T26G10.1 – Putative ATP-dependent RNA helicase T26G10.1 in Caenorhabditis elegans

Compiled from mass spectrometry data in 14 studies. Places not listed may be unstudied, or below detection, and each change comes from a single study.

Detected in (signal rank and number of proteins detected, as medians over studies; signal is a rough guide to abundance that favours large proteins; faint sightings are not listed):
* gonad [no. 990 of 2500 (1 study)]
* whole animal [no. 2000 of 5500 (2 studies, 1700 to 2300)]
* L4 larva [no. 2400 of 6000 (1 study)]
* whole body [no. 2300 of 5200 (6 studies, 470 to 2800)]
* young adult [no. 2500 of 5400 (1 study)]
* whole organism [no. 2800 of 4500 (3 studies, 1900 to 3100)]

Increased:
* adult day 10 vs adult day 5 — single whole adult Caenorhabditis elegans worms — 1.7× (n=10)

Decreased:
* adult day 5 vs adult day 1 — single whole adult Caenorhabditis elegans worms — 1.7× (n=11)
* day 5 vs day 1 of adulthood, wild type — whole adult C. elegans worms — 3.7× (n=4)
* daf-2(e1370) vs wild type, both at day 15 of adulthood — whole adult C. elegans worms — quantified only in WT day 15 (n=4)